**PF3D7_0905200, Putative mitoferrin, Plasmodium falciparum**

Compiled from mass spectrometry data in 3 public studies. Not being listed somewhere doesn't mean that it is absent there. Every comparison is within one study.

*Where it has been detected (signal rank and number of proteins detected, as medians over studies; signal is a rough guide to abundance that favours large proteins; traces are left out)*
- asexual blood stage (Plasmodium falciparum with Homo sapiens)	#1600 of 5900 (1 study)
- gametocytes	#2300 of 4300 (1 study)
- cultured cells	#2600 of 3800 (2 studies, 2300 to 2800)

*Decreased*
- Plasmodium falciparum parasites in cultured human red blood cells, whole cell lysate; GID2 knockout vs wild type: 1.8x (n=5)